# RARRES2 (Chemerin), Sus scrofa [B0LUW3]

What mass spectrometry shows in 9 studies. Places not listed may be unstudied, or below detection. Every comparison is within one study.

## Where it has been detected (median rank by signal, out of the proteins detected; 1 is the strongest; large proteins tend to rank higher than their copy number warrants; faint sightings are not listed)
• articular cartilage	#95 of 520 (1 study)
• cerebrospinal fluid	#290 of 740 (1 study)
• blood plasma	#450 of 1000 (1 study)
• artery	#900 of 2100 (1 study)
• liver	#2300 of 5600 (1 study)
• lung	#2600 of 4600 (1 study)
• lung	#3700 of 6100 (1 study)
• longissimus dorsi muscle	#3500 of 5100 (1 study)
• pancreas	#4000 of 6000 (1 study)